Neurospora crassa Ergot alkaloid biosynthetic protein A (NCU07474)

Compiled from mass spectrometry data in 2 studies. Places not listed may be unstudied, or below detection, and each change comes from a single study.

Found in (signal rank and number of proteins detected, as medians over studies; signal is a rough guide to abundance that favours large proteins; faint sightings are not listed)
- conidia: no. 460 of 3600 (1 study)
- mycelium: no. 720 of 3600 (1 study)
- cultured cells: no. 2100 of 3600 (1 study)